# PC 16:0_15:1

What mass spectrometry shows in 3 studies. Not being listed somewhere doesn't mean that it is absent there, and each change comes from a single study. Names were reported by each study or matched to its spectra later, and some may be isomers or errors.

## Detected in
- mPDAC1 cells (Mus musculus); 1 study
- pancreatic cancer cells (Mus musculus); 1 study
- blood plasma (Rattus norvegicus); 1 study

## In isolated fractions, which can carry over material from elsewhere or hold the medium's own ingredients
- skeletal muscle, mitochondria (Mus musculus); 1 study

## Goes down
- high-fat diet vs low-fat control diet, before meal [blood plasma of rats fed a high-fat diet vs blood plasma of rats fed a low-fat control diet]: 17× (n=10)
- high-fat diet vs low-fat control diet, after meal [blood plasma of rats fed a high-fat diet vs blood plasma of rats fed a low-fat control diet]: 3.8× (n=10)
- alpha-eleostearic acid (50 uM, 24 h) vs vehicle, in RPMI [mouse pancreatic ductal adenocarcinoma mPDAC1 cells cultured in RPMI]: 1.9× (n=3)
- alpha-eleostearic acid (50 uM, 24 h) vs vehicle, in TIFM [mouse pancreatic ductal adenocarcinoma mPDAC1 cells cultured in tumor interstitial fluid medium (TIFM)]: 1.6× (n=3)